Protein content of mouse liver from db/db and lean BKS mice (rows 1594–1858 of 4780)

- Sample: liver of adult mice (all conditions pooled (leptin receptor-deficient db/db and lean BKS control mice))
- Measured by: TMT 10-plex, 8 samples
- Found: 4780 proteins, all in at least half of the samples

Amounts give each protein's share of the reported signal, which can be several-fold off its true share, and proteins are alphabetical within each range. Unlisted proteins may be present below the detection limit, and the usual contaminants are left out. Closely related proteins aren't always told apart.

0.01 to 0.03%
gene name	protein name
Abcb7	Iron-sulfur clusters transporter ABCB7, mitochondrial
Abi1	Abl interactor 1
Acot13	Acyl-coenzyme A thioesterase 13
Acot4	Peroxisomal succinyl-coenzyme A thioesterase
Adrm1	Proteasomal ubiquitin receptor ADRM1
Agk	Acylglycerol kinase, mitochondrial
Aip	AH receptor-interacting protein
Aldoc	Fructose-bisphosphate aldolase C
Ambp	Protein AMBP
Ampd2	AMP deaminase 2
Ank1	Ankyrin-1
Anxa1	Annexin A1
Api5	Apoptosis inhibitor 5
Apoo	MICOS complex subunit Mic26
Araf	Serine/threonine-protein kinase A-Raf
Arfgap2	ADP-ribosylation factor GTPase-activating protein 2
Arhgef7	Rho guanine nucleotide exchange factor 7
Arpc1a	Actin-related protein 2/3 complex subunit 1A
Arpc1b	Actin-related protein 2/3 complex subunit 1B
Atad1	Outer mitochondrial transmembrane helix translocase
Atpaf1	ATP synthase mitochondrial F1 complex assembly factor 1
Auh	Methylglutaconyl-CoA hydratase, mitochondrial
B2m	Beta-2-microglobulin
Baiap2	BAR/IMD domain-containing adapter protein 2
Blvrb	Flavin reductase (NADPH)
C1qbp	Complement component 1 Q subcomponent-binding protein, mitochondrial
Ca2	Carbonic anhydrase 2
Cad	Multifunctional protein CAD
Capza2	F-actin-capping protein subunit alpha-2
Cbx3	Chromobox protein homolog 3
Cd82	CD82 antigen
Cdc5l	Cell division cycle 5-like protein
Cdh1	Cadherin-1
Cdh2	Cadherin-2
Ckap4	Cytoskeleton-associated protein 4
Clic4	Chloride intracellular channel protein 4
Clint1	Clathrin interactor 1
Cops8	COP9 signalosome complex subunit 8
Coro7	Coronin-7
Cox16	Cytochrome c oxidase assembly protein COX16 homolog, mitochondrial
Cox5a	Cytochrome c oxidase subunit 5A, mitochondrial
Cpq	Carboxypeptidase Q
Crym	Ketimine reductase mu-crystallin
Cryzl2	Quinone oxidoreductase-like protein 2
Csnk1a1	Casein kinase I isoform alpha
Cstf1	Cleavage stimulation factor subunit 1
Cstf2	Cleavage stimulation factor subunit 2
Ctif	CBP80/20-dependent translation initiation factor
Cttn	Src substrate cortactin
Cul4b	Cullin-4B
Cux1	Protein CASP
Cyp2b9	Cytochrome P450 2B9
Czib	CXXC motif containing zinc binding protein
Dazap1	DAZ-associated protein 1
Dcn	Decorin
Dhfr	Dihydrofolate reductase
Diaph2	Protein diaphanous homolog 2
Dnaja2	DnaJ homolog subfamily A member 2
Dpp7	Dipeptidyl peptidase 2
Dtymk	Thymidylate kinase
Efl1	Elongation factor-like GTPase 1
Ehd4	EH domain-containing protein 4
Eif3j1/Eif3j2	Eukaryotic translation initiation factor 3 subunit J-A
Eif3l	Eukaryotic translation initiation factor 3 subunit L
Eif4g3	Eukaryotic translation initiation factor 4 gamma 3
Elob	Elongin-B
Emc8	ER membrane protein complex subunit 8
Exoc2	Exocyst complex component 2
Exoc3	Exocyst complex component 3
Exoc4	Exocyst complex component 4
Exoc8	Exocyst complex component 8
Fabp4	Fatty acid-binding protein, adipocyte
Fahd2a	Oxaloacetate tautomerase Fahd2a, mitochondrial
Fam114a1	Protein Noxp20
Fam114a2	Protein FAM114A2
Flot2	Flotillin-2
Focad	Focadhesin
Fubp1	Far upstream element-binding protein 1
Gas2	Growth arrest-specific protein 2
Gck	Hexokinase-4
Gmppb	Mannose-1-phosphate guanylyltransferase catalytic subunit beta
Gnas	Guanine nucleotide-binding protein G(s) subunit alpha isoforms short
Gnb2	Guanine nucleotide-binding protein G(I)/G(S)/G(T) subunit beta-2
Golga2	Golgin subfamily A member 2
Gopc	Golgi-associated PDZ and coiled-coil motif-containing protein
Gpat4	Glycerol-3-phosphate acyltransferase 4
Gpx1	Glutathione peroxidase 1
Grb2	Growth factor receptor-bound protein 2
Gsta1	Glutathione S-transferase A1
Gsta4	Glutathione S-transferase A4
Gstm4	Glutathione S-transferase Mu 4
Hexb	Beta-hexosaminidase subunit beta
Hint3	Adenosine 5'-monophosphoramidase HINT3
Hmgn5	High mobility group nucleosome-binding domain-containing protein 5
Hnrnpf	Heterogeneous nuclear ribonucleoprotein F
Hsd17b11	Estradiol 17-beta-dehydrogenase 11
Hsd17b12	Very-long-chain 3-oxoacyl-CoA reductase
Htatip2	Protein HTATIP2
Htatsf1	17S U2 SnRNP complex component HTATSF1
Hyi	Putative hydroxypyruvate isomerase
Idh3g	Isocitrate dehydrogenase [NAD] subunit gamma 1, mitochondrial
Ipo9	Importin-9
Irgm1	Immunity-related GTPase family M protein 1
Itpr1	Inositol 1,4,5-trisphosphate-gated calcium channel ITPR1
Iyd	Iodotyrosine deiodinase 1
Khdrbs1	KH domain-containing, RNA-binding, signal transduction-associated protein 1
Kif1b	Kinesin-like protein KIF1B
Kif21a	Kinesin-like protein KIF21A
Klc4	Kinesin light chain 4
Klkb1	Plasma kallikrein
Kpna1	Importin subunit alpha-5
Kras	GTPase KRas
Krt19	Keratin, type I cytoskeletal 19
Lamb1	Laminin subunit beta-1
Lamp1	Lysosome-associated membrane glycoprotein 1
Lars2	Probable leucine--tRNA ligase, mitochondrial
Lasp1	LIM and SH3 domain protein 1
Lpcat3	Lysophospholipid acyltransferase 5
Lypla1	Acyl-protein thioesterase 1
Man1a1	Mannosyl-oligosaccharide 1,2-alpha-mannosidase IA
Man1b1	Endoplasmic reticulum mannosyl-oligosaccharide 1,2-alpha-mannosidase
Mapre1	Microtubule-associated protein RP/EB family member 1
Mat2b	Methionine adenosyltransferase 2 subunit beta
Matr3	Matrin-3
Memo1	Protein MEMO1
Met	Hepatocyte growth factor receptor
Mov10	Putative helicase MOV-10
Mrpl1	Large ribosomal subunit protein uL1m
Mrpl19	Large ribosomal subunit protein bL19m
Mrpl3	Large ribosomal subunit protein uL3m
Mrpl38	Large ribosomal subunit protein mL38
Mrpl49	Large ribosomal subunit protein mL49
Mrpl53	Large ribosomal subunit protein mL53
Mrps15	Small ribosomal subunit protein uS15m
Mrps26	Small ribosomal subunit protein mS26
Mrps30	Large ribosomal subunit protein mL65
Mrps7	Small ribosomal subunit protein uS7m
Mrto4	mRNA turnover protein 4 homolog
Mta2	Metastasis-associated protein MTA2
Nap1l4	Nucleosome assembly protein 1-like 4
Nat10	RNA cytidine acetyltransferase
Ndufs3	NADH dehydrogenase [ubiquinone] iron-sulfur protein 3, mitochondrial
Ndufs4	NADH dehydrogenase [ubiquinone] iron-sulfur protein 4, mitochondrial
Nfu1	NFU1 iron-sulfur cluster scaffold homolog, mitochondrial
Nherf2	Na(+)/H(+) exchange regulatory cofactor NHE-RF2
Nipsnap2	Protein NipSnap homolog 2
Nt5c3a	Cytosolic 5'-nucleotidase 3A
Nudt21	Cleavage and polyadenylation specificity factor subunit 5
Numb	Protein numb homolog
Nup133	Nuclear pore complex protein Nup133
Nup98	Nuclear pore complex protein Nup98-Nup96
Nxf1	Nuclear RNA export factor 1
Osbpl8	Oxysterol-binding protein-related protein 8
Pacsin3	Protein kinase C and casein kinase II substrate protein 3
Pak2	Serine/threonine-protein kinase PAK 2
Palld	Palladin
Parp3	Protein mono-ADP-ribosyltransferase PARP3
Pcyt1a	Choline-phosphate cytidylyltransferase A
Pdhx	Pyruvate dehydrogenase protein X component, mitochondrial
Pdxk	Pyridoxal kinase
Pecr	Peroxisomal trans-2-enoyl-CoA reductase
Pelo	Protein pelota homolog
Pex19	Peroxisomal biogenesis factor 19
Pex6	Peroxisomal ATPase PEX6
Pfdn5	Prefoldin subunit 5
Pgm2	Phosphopentomutase
Pik3ap1	Phosphoinositide 3-kinase adapter protein 1
Pitpna	Phosphatidylinositol transfer protein alpha isoform
Pla2g6	85/88 kDa calcium-independent phospholipase A2
Plekha6	Pleckstrin homology domain-containing family A member 6
Plekha7	Pleckstrin homology domain-containing family A member 7
Plpbp	Pyridoxal phosphate homeostasis protein
Polb	DNA polymerase beta
Ppp1r10	Serine/threonine-protein phosphatase 1 regulatory subunit 10
Ppp2r2a	Serine/threonine-protein phosphatase 2A 55 kDa regulatory subunit B alpha isoform
Ppp4r3a	Serine/threonine-protein phosphatase 4 regulatory subunit 3A
Ppp6c	Serine/threonine-protein phosphatase 6 catalytic subunit
Prdx2	Peroxiredoxin-2
Prmt1	Protein arginine N-methyltransferase 1
Psme2	Proteasome activator complex subunit 2
Ptgr3	Prostaglandin reductase-3
Ptprd	Receptor-type tyrosine-protein phosphatase delta
Pygb	Glycogen phosphorylase, brain form
Q5EBG8	Uncharacterized protein C1orf50 homolog
Q8VE95	UPF0598 protein C8orf82 homolog
Rab43	Ras-related protein Rab-43
Rbm25	RNA-binding protein 25
Rbm39	RNA-binding protein 39
Rbm4/Rbm4b	RNA-binding protein 4
Rbm47	RNA-binding protein 47
Rcn1	Reticulocalbin-1
Rexo2	Oligoribonuclease, mitochondrial
Rhot1	Mitochondrial Rho GTPase 1
Ripk1	Receptor-interacting serine/threonine-protein kinase 1
Rmnd1	Required for meiotic nuclear division protein 1 homolog
Rnmt	mRNA cap guanine-N(7) methyltransferase
Rock2	Rho-associated protein kinase 2
Rpap3	RNA polymerase II-associated protein 3
Rpl13	Large ribosomal subunit protein eL13
Rpl19	Large ribosomal subunit protein eL19
Rpl38	Large ribosomal subunit protein eL38
Rpl8	Large ribosomal subunit protein uL2
Rps12	Small ribosomal subunit protein eS12
Rps6ka1	Ribosomal protein S6 kinase alpha-1
Rras2	Ras-related protein R-Ras2
Scamp3	Secretory carrier-associated membrane protein 3
Sdf4	45 kDa calcium-binding protein
Sec23b	Protein transport protein Sec23B
Septin7	Septin-7
Set	Protein SET
Sgta	Small glutamine-rich tetratricopeptide repeat-containing protein alpha
Shpk	Sedoheptulokinase
Skic8	Superkiller complex protein 8
Skp1	S-phase kinase-associated protein 1
Slc2a2	Solute carrier family 2, facilitated glucose transporter member 2
Slc6a12	Sodium- and chloride-dependent betaine transporter
Smap1	Stromal membrane-associated protein 1
Snap47	Synaptosomal-associated protein 47
Snx1	Sorting nexin-1
Snx6	Sorting nexin-6
Spg7	Mitochondrial inner membrane m-AAA protease component paraplegin
Srsf6	Serine/arginine-rich splicing factor 6
Ssbp1	Single-stranded DNA-binding protein, mitochondrial
Stab1	Stabilin-1
Stab2	Stabilin-2
Stard10	START domain-containing protein 10
Steap4	Metalloreductase STEAP4
Stim1	Stromal interaction molecule 1
Sult1b1	Sulfotransferase 1B1
Tbc1d8b	TBC1 domain family member 8B
Tbcd	Tubulin-specific chaperone D
Tdrd7	Tudor domain-containing protein 7
Tfr2	Transferrin receptor protein 2
Thrsp	Thyroid hormone-inducible hepatic protein
Thumpd3	tRNA (guanine(6)-N(2))-methyltransferase THUMP3
Timm50	Mitochondrial import inner membrane translocase subunit TIM50
Tm9sf2	Transmembrane 9 superfamily member 2
Tm9sf4	Transmembrane 9 superfamily member 4
Tmed5	Transmembrane emp24 domain-containing protein 5
Tmem19	Transmembrane protein 19
Tmem43	Transmembrane protein 43
Tpm3	Tropomyosin alpha-3 chain
Tpt1	Translationally-controlled tumor protein
Trnt1	CCA tRNA nucleotidyltransferase 1, mitochondrial
Tsn	Translin
Ttc36	Tetratricopeptide repeat protein 36
Txnrd2	Thioredoxin reductase 2, mitochondrial
Tymp	Thymidine phosphorylase
Uba6	Ubiquitin-like modifier-activating enzyme 6
Ube2v2	Ubiquitin-conjugating enzyme E2 variant 2
Ube4a	Ubiquitin conjugation factor E4 A
Ufc1	Ubiquitin-fold modifier-conjugating enzyme 1
Ugt1a1	UDP-glucuronosyltransferase 1A1
Vps13a	Intermembrane lipid transfer protein VPS13A
Vps29	Vacuolar protein sorting-associated protein 29
Vps4b	Vacuolar protein sorting-associated protein 4B
Wdr11	WD repeat-containing protein 11
Wdr5	WD repeat-containing protein 5
Xpo7	Exportin-7
Xpot	Exportin-T
Xrn2	5'-3' exoribonuclease 2
Yars2	Tyrosine--tRNA ligase, mitochondrial
Yme1l1	ATP-dependent zinc metalloprotease YME1L1
Znfx1	NFX1-type zinc finger-containing protein 1
Zpr1	Zinc finger protein ZPR1